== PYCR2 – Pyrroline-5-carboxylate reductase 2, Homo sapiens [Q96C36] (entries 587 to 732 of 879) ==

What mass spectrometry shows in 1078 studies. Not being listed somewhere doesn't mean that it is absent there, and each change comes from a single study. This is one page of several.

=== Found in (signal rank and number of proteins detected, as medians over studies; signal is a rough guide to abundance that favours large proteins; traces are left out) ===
* bronchial epithelial cells (Homo sapiens with Severe acute respiratory syndrome coronavirus 2)  no. 3200 of 5400 (1 study)
* bronchial epithelial cells  no. 3300 of 5500 (1 study)
* jejunal mucosa  no. 3600 of 6400 (1 study)
* tonsil  no. 3200 of 5000 (1 study)
* anterior lens capsule  no. 3300 of 5500 (1 study)
* bronchial epithelial cells (Homo sapiens with Severe acute respiratory syndrome-related coronavirus)  no. 3300 of 5400 (1 study)
* TIG-3 cells  no. 3700 of 6700 (1 study)
* cancer-associated fibroblasts  no. 3700 of 6700 (2 studies, 3300 to 4200)
* LGG275 astrocytoma cells  no. 3400 of 5300 (1 study)
* pelvis bone marrow  no. 3500 of 5500 (1 study)
* memory T cells  no. 3500 of 5500 (1 study)
* synovial membrane  no. 4000 of 7000 (1 study)
* vertebra  no. 3600 of 5700 (1 study)
* brain  no. 3400 of 5100 (1 study)
* gingival fibroblasts (Homo sapiens with Human alphaherpesvirus 1)  no. 3500 of 5200 (1 study)
* retinal pigment epithelium  no. 4100 of 7100 (1 study)
* embryoid bodies  no. 4100 of 7200 (1 study)
* kidney cortex  no. 3900 of 6200 (1 study)
* hepatocytes  no. 3600 of 5100 (1 study)
* microglia  no. 4200 of 7200 (1 study)
* iPSC-derived macrophages  no. 3600 of 5300 (1 study)
* white matter  no. 4100 of 6900 (1 study)
* head and neck squamous cell carcinoma tumor  no. 4800 of 9200 (1 study)
* colon goblet cells  no. 4200 of 6800 (1 study)
* adrenal gland  no. 4300 of 6900 (2 studies, 4000 to 4700)
* foreskin fibroblasts  no. 4500 of 7200 (1 study)
* thoracic aorta  no. 4400 of 6800 (1 study)
* metastatic pancreatic ductal adenocarcinoma tumor  no. 4700 of 7000 (1 study)
* kidney tubulointerstitium  no. 4700 of 6800 (1 study)

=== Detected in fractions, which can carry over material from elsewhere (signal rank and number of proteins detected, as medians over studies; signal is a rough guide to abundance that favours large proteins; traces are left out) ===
* K562 cells, mitochondria soluble fraction  no. 43 of 2200 (1 study)
* K562 cells, mitochondria  no. 80 of 3100 (1 study)
* HEK293T cells, gel filtration complex fractions  no. 93 of 1500 (1 study)
* HCT116 cells, mitochondria  no. 88 of 1000 (1 study)
* HEK293T cells, mitochondria  no. 160 of 2800 (3 studies, 42 to 210)
* HEK293F cells, microsomes  no. 260 of 3500 (1 study)
* SH-SY5Y cells, mitochondria  no. 240 of 3000 (1 study)
* HEK293 cells, nucleoplasm  no. 290 of 3700 (2 studies, 220 to 350)
* fibroblasts, mitochondria  no. 230 of 2300 (1 study)
* HEK293 cells, mitochondria  no. 300 of 2900 (7 studies, 83 to 1500)
* K562 cells, mitochondria insoluble fraction  no. 290 of 2700 (1 study)
* engineered vascular tissue, ECM-enriched extract (guanidine)  no. 630 of 7800 (1 study)
* IMR-90 cells, insoluble fraction  no. 640 of 7300 (1 study)
* U2OS cells, mitochondria  no. 400 of 2100 (1 study)
* HEK293F cells, nucleus  no. 630 of 5100 (1 study)
* RPMI 8226 cells, cell surface  no. 520 of 3400 (1 study)
* HD-MB03 cells, nucleus  no. 420 of 2200 (1 study)
* HEK293 cells, polysome fractions 9-10  no. 500 of 2900 (1 study)
* HCT116 cells, nucleus  no. 630 of 4100 (2 studies, 600 to 660)
* NCCIT cells, membranes  no. 600 of 3400 (1 study)
* HEK293F cells, cytoplasm  no. 820 of 5700 (1 study)
* glioblastoma cells, mitochondria-associated membranes  no. 960 of 7500 (1 study)
* HAP1 cells, mitochondria  no. 580 of 2700 (1 study)
* myeloma plasma cells, cell surface  no. 510 of 2000 (1 study)
* T128 cells, cell surface  no. 600 of 2800 (1 study)
* L363 cells, cell surface  no. 670 of 3000 (1 study)
* HEK293 cells, soluble fraction  no. 820 of 4300 (1 study)
* umbilical vein endothelial cells, mitochondria (Homo sapiens with Acinetobacter baumannii)  no. 650 of 2600 (1 study)
* HEK293 cells, polysome fractions 11-20  no. 620 of 2300 (1 study)
* HEK293T cells, FUS droplets  no. 650 of 2400 (1 study)
* fibroblasts, organelles  no. 1100 of 6700 (1 study)
* LAPC-4 cells, extracellular vesicles  no. 1100 of 5600 (1 study)
* AMO-1 cells, cell surface  no. 840 of 3300 (1 study)
* K562 cells, lysosomes  no. 910 of 3700 (1 study)
* fibroblasts, organelles (Homo sapiens with Murine respirovirus)  no. 1200 of 6700 (1 study)
* metastatic melanoma tissue, extracellular vesicles  no. 1200 of 6000 (1 study)
* U2OS cells, mitochondria-enriched membranes  no. 990 of 3900 (1 study)
* K562 cells, NP-40-soluble fraction  no. 1200 of 5400 (1 study)
* MDA-MB-231 cells, nucleus  no. 1100 of 4600 (1 study)
* fibroblasts, mitochondria-enriched membranes  no. 900 of 3100 (1 study)
* 16HBE14o- cells, microvesicles  no. 1000 of 3800 (1 study)
* U2OS cells, mitochondrial membranes  no. 1000 of 3600 (1 study)
* fibroblasts, nucleus  no. 1400 of 6600 (1 study)
* fibroblasts, nucleus (Homo sapiens with Murine respirovirus)  no. 1500 of 6600 (1 study)
* engineered vascular tissue, soluble extract  no. 1700 of 8100 (1 study)
* foreskin fibroblasts, cytoplasm  no. 1700 of 5900 (1 study)

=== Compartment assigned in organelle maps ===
* mitochondrion  U2OS cells, NCI-H1975 cells, NCI-H2009 cells, Flp-In 293 cells, MRC-5 cells, fibroblasts, HFFF2 cells, HEK293 cells, THP-1 cells, iNeurons, CFBE41o- cells, A549 cells

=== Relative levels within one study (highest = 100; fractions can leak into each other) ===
* hepatic stellate cells 100, liver sinusoidal endothelial cells 69, Kupffer cells 21, hepatocytes 9
* induced pluripotent stem cells 100, embryoid bodies 63, foreskin fibroblasts 57
* BV-173 cells cell surface 100, SEM cells cell surface 97, EBV B lymphoblastoid cells cell surface 59, SUP-B15 cells cell surface 43, down to REH cells cell surface 9
* SIG-M5 cells 100, HL-60 cells 99, SKM-1 cells 92, SET-2 cells 72, down to ML-2 cells 15
* SH-4 cells 100, A375 cells 91, SK-MEL-3 cells 61, SK-MEL-1 cells 60, down to RPMI-7951 cells 41
* KYSE-270 cells 100, SU.86.86 cells 71, TT cells 67, COR-L24 cells 32
* Caco-2 cells membranes 100, SK-BR-3 cells membranes 28, PNT2 cells membranes 19
* Jurkat cells 100, HEK293T cells 73, SK-N-AS cells 49, CAL-33 cells 48
* HCT116 cells 100, HEK293T cells 98, RPE1 cells 62, U2OS cells 46
* HepG2 cells 100, PLC/PRF/5 cells 94, SNU-182 cells 86, SNU-387 cells 73, down to HLE cells 26
* K562 cells 100, Jurkat cells 49, A431 cells 44, NCI-H2030 cells 41, down to BLM cells 17
* PANC-1 cells 100, AsPC-1 cells 56, MIA PaCa-2 cells 50, SW1990 cells 45, down to HPAC cells 19
* HepG2 cells 100, PLC/PRF/5 cells 93, SNU-182 cells 85, PH5CM-LTb1 cells 81, down to HLE cells 26
* astrocytes membranes 100, GIN28 cells membranes 78, GIN31 cells membranes 53, GIN8 cells membranes 36
* OVSAHO cells 100, KURAMOCHI cells 78, ES-2 cells 77, JHOC-5 cells 67, down to A2780 cells 35
* K562 cells 100, NOMO-1 cells 83, MOLM-16 cells 30
* MCF10A cells 100, MDA-MB-231 cells 54, BT-549 cells 43
* fractions of HEK293T cells: whole 100, REEP5-positive ER membrane vesicles 74, microsomes 53
* fractions of HEK293T cells: whole 100, SEC61b-positive ER membrane vesicles 29, microsomes 29
* fractions of MDA-MB-231 cells: motile vesicles 100, blebbisomes 38, large extracellular vesicles 15, small extracellular vesicles 2

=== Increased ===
* human 22Rv1 prostate cancer cells vs human RWPE-1 benign prostate epithelial cells | 22Rv1 prostate cancer cells vs benign RWPE-1 cells, both in MEM | 2.3× (n=3)
* primary B cells isolated from human peripheral blood and cultured | EBV infection (2 days) vs uninfected | 3.4× (n=3)
* primary B cells isolated from human peripheral blood and cultured | EBV infection (4 days) vs uninfected | 4.6× (n=3)
* primary B cells isolated from human peripheral blood and cultured | EBV infection (7 days) vs uninfected | 4× (n=3)
* primary B cells isolated from human peripheral blood and cultured | EBV infection (14 days) vs uninfected | 4.3× (n=3)
* primary B cells isolated from human peripheral blood and cultured | EBV infection (28 days) vs uninfected | 4.6× (n=3)
* human bone marrow-derived mesenchymal stromal cells expanded in culture | adipogenic differentiation (14 days) vs undifferentiated | 2× (n=5)
* surgically resected breast tissue from patients with triple-negative breast cancer | triple-negative breast tumor vs matched adjacent non-tumor tissue | 2.8× (n=9)
* primary chronic lymphocytic leukemia B cells from peripheral blood of patients, cultured ex vivo | 24 h after BCR stimulation vs before stimulation | 2.8× (n=6)
* primary chronic lymphocytic leukemia B cells from peripheral blood of patients, cultured ex vivo | 48 h after BCR stimulation vs before stimulation | 10× (n=6)
* primary chronic lymphocytic leukemia B cells from peripheral blood of patients, cultured ex vivo | 96 h after BCR stimulation vs before stimulation | 11× (n=6)
* formalin-fixed paraffin-embedded tissue from colorectal cancer patients | primary colorectal cancer tumour vs normal colon tissue | 2.1× (n=16)
* colon tissue of patients with metastatic colorectal cancer | primary colorectal carcinoma vs normal adjacent mucosa | 3.9× (n=4)
* colon tissue from colorectal cancer patients | colorectal cancer tumor vs adjacent normal tissue | 2.4× (n=45)
* colorectal adenocarcinoma tissue of colorectal cancer patients vs colonic mucosa of colorectal cancer patients | colorectal adenocarcinoma vs matched benign colonic mucosa | 2.2× (n=15)
* FACS-sorted erythroid cells from in vitro differentiation of human CD34+ hematopoietic stem and progenitor cells | polychromatophilic stage vs late basophilic stage | 1.6× (n=4)
* esophageal biopsies from humans | Barrett's esophagus vs normal esophagus | 1.7× (n=5)
* laser-microdissected epithelial cells from human fallopian tube lesions and high-grade serous carcinoma | invasive carcinoma vs FOXJ1-negative epithelium | 1.6× (n=6)
* human HEK293 cells | MRPS27 knockout vs wild type | 2.3× (n=4)
* mitochondria isolated from human HEK293 cells | GTPBP8 knockout vs wild type | 1.5× (n=3)
* human HEK293T cells | DMAC1 knockout vs wild type | 1.7× (n=3)
* human HEK293T cells | NDUFB3 knockout vs wild type | 1.6× (n=3)
* lysosomes purified from human HEK293T cells | LYSET knockout vs wild type | 1.7× (n=3)
* CD34-positive hematopoietic stem cells from mobilized peripheral blood of healthy donors, expanded in vitro | 14 days on 2D polystyrene vs day 0 | 1.8× (n=4)
* CD34-positive hematopoietic stem cells from mobilized peripheral blood of healthy donors, expanded in vitro | 14 days on 3D PDMS scaffolds vs day 0 | 1.5× (n=4)
* human HMC3 microglial cells | narciclasine (24 h) vs DMSO | 1.6× (n=3)
* human HMC3 microglial cells | Torin2 (24 h) vs DMSO | 1.7× (n=3)
* human IMR-32 neuroblastoma cells stably transduced with shRNA lentivirus | PHLDA1 silencing vs control shRNA | 1.9× (n=5)
* day-12 induced neurons derived from human H9 embryonic stem cells | FAM134A/B/C, TEX264 and CCPG1 quintuple knockout vs wild type | 1.4× (n=3)
* day-12 induced neurons derived from human H9 embryonic stem cells | CCPG1 loss added to FAM134A/B/C and TEX264 quadruple knockout (quintuple vs quadruple knockout) | 1.3× (n=3)
* day-12 induced neurons derived from human H9 embryonic stem cells | ATG12 knockout vs wild type | 1.4× (n=3)
* human induced pluripotent stem cells 201B7 vs human dermal fibroblasts HDF1388 in culture | iPSC 201B7 vs parental dermal fibroblasts | 2.6× (n=3)
* human Ff-I01 iPSCs differentiated into hepatocyte-like cells in 2D culture | day 4 of differentiation vs day 0 iPSCs | 1.6× (n=2)
* human Ff-I01 iPSCs differentiated into hepatocyte-like cells in 2D culture | day 13 of differentiation vs day 0 iPSCs | 1.4× (n=3)
* human Ff-I01 iPSCs differentiated into hepatocyte-like cells in 2D culture | day 17 of differentiation vs day 0 iPSCs | 2.2× (n=2)
* human K562 chronic myeloid leukemia cells and their imatinib-resistant derivative ImR | imatinib-resistant ImR vs parental K562, both drug-free | 2× (n=4)
* liver tissue from patients with hepatocellular carcinoma | hepatocellular carcinoma tumor vs adjacent non-tumor tissue | 8.4× (n=124)
* liver tissue of hepatocellular carcinoma patients | hepatocellular carcinoma tumor vs matched adjacent non-tumor tissue | 5.7× (n=8)
* liver tissue of patients with metastatic colorectal cancer vs colon tissue of patients with metastatic colorectal cancer | liver metastasis vs normal adjacent colon mucosa | 4.5× (n=4)
* immune cell-depleted cell pellets (tumor, hepatocyte and stromal cells) from liver tissue of patients with hepatocellular carcinoma | hepatocellular carcinoma tumor vs adjacent non-tumorous liver | 18× (n=29)
* human LNCaP prostate cancer cells vs human RWPE-1 benign prostate epithelial cells | LNCaP prostate cancer cells vs benign RWPE-1 cells, both in MEM | 2.7× (n=3)
* lung tissue of non-small cell lung cancer patients | lung tumor vs normal tumor-adjacent tissue | 2.4× (n=25)
* formalin-fixed paraffin-embedded non-small cell lung cancer tissue | lung adenocarcinoma vs squamous cell carcinoma | 2× (n=14)
* laser-microdissected cells from FFPE lymph node tissue of a patient with composite lymphoma | classical Hodgkin lymphoma cells vs small lymphocytic lymphoma cells | 3.7× (n=4, technical repeats)
* human MM.1S multiple myeloma cells | E14 (1 µM, 18 h) vs DMSO | 1.6× (n=4)
* human MO3.13 oligodendroglial cell line | PMA vs untreated | 1.8× (n=3)
* pancreatic cells differentiated in vitro from human embryonic stem cell line HUES8 | day 59 duct-like organoids vs day 13 pancreatic progenitors | 1.6× (n=3)
* human PaTu-8988T pancreatic cancer cells | 5 uM brequinar (24 h) vs DMSO | 1.4× (n=3)
* human PC3 prostate cancer cells vs human RWPE-1 benign prostate epithelial cells | PC3 prostate cancer cells vs benign RWPE-1 cells, both in MEM | 1.7× (n=3)
* human SH-SY5Y neuroblastoma cells | retinoic acid in 10% FBS for 6 days vs undifferentiated | 1.9× (n=3)